Chlorocebus sabaeus LRRC40 – Leucine rich repeat containing 40 [A0A0D9S705]

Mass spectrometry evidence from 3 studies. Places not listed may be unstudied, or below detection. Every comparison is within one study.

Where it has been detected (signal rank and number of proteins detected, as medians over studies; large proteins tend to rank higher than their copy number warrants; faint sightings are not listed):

* COS-7 cells  rank 1200 of 7900 (1 study)
* Vero E6 cells  rank 2500 of 6100 (1 study)
* Vero E6 cells (Chlorocebus sabaeus with Severe acute respiratory syndrome coronavirus 2)  rank 2400 of 5300 (2 studies, 2100 to 2700)